Danio rerio zgc:110425 – Histone H1 [F1R314]

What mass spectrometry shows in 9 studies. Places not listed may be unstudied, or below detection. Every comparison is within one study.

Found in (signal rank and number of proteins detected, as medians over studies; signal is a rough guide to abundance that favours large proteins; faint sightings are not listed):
- larva: #180 of 3700 (2 studies, 150 to 210)
- embryo: #230 of 4600 (2 studies, 170 to 290)
- endothelial cells: #170 of 2000 (1 study)
- sperm: #310 of 4700 (1 study)
- larval trunk: #370 of 5700 (1 study)
- testis: #440 of 1100 (1 study)
- ventricle: #3000 of 5000 (1 study)
- atrium: #3200 of 5300 (1 study)